## LEC1 – PX domain-containing protein LEC1 in Saccharomyces cerevisiae

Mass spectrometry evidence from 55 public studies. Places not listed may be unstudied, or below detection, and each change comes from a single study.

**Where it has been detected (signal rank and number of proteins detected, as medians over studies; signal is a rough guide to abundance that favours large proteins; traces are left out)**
  cultured cells	#1500 of 3600 (51 studies, middle half 1300 to 1900)
  meiotic cells	#1600 of 2600 (1 study)

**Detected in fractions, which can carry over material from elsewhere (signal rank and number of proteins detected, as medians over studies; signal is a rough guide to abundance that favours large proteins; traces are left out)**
  cultured cells, chromatin	#1000 of 4300 (2 studies, 860 to 1200)

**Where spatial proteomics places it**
  cytosol (UniProt gives endoplasmic reticulum and lipid droplet)	yeast cells

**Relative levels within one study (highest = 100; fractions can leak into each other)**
  fractions of cultured cells: ER membranes, Rtn1 immunoisolation 100, crude membranes 40, whole 39, carbonate-washed membranes 31
  fractions of cultured cells: cytosol 100, 6,000 g pellet 67, 12,000 g pellet 63, 24,000 g pellet 58, down to 78,000 g pellet 5

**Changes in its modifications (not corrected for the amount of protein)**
  S235 phosphorylation (Q06839): Saccharomyces cerevisiae wild-type cells grown in synthetic dextrose complete medium; nitrogen starvation vs exponential growth, wild type: 1.7x lower (n=6)
  S451 phosphorylation (Q06839): Saccharomyces cerevisiae BY4741 cells; starvation vs exponential growth: 2.3x higher (n=2)